**Syntaxin, Qa-SNARE family (PF3D7_1104100), Plasmodium falciparum**

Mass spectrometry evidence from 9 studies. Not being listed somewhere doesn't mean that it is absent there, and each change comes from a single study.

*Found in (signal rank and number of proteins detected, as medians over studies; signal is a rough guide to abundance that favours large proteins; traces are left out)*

• gametocytes [#570 of 4300 (1 study)]
• cultured cells (Plasmodium falciparum with Homo sapiens) [#600 of 2500 (1 study)]
• cultured cells [#800 of 3800 (2 studies, 740 to 880)]
• stage V gametocytes [#740 of 2300 (1 study)]
• asexual blood stage (Plasmodium falciparum with Homo sapiens) [#1400 of 5900 (1 study)]

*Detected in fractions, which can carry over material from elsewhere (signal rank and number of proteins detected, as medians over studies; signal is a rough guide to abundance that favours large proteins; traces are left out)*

• gametocytes, 25-35% sucrose fraction [#390 of 1600 (1 study)]
• gametocytes, 45-60% sucrose fraction [#450 of 1700 (1 study)]

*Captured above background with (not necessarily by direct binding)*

• rapalog vs no rapalog (N-terminal miniTurbo), in streptavidin pull-downs from asynchronous blood-stage Plasmodium falciparum parasites with endogenously tagged AP4 mu subunit and N-terminally fused miniTurbo: 2.3× (n=2)
• rapalog-induced miniTurbo recruitment to PfVAP vs no rapalog, in streptavidin pull-downs from Plasmodium falciparum 3D7 blood-stage parasites expressing 2xFKBP-PfVAP and FRB-miniTurbo: 4.9× (n=3)
• PhIL1-BirA-GFP with biotin vs wild-type 3D7 with biotin, in streptavidin pull-downs from Plasmodium falciparum PfPhIL1-BirA-GFP blood-stage parasites vs streptavidin pull-downs from Plasmodium falciparum 3D7 blood-stage parasites: 4.6× (n=2)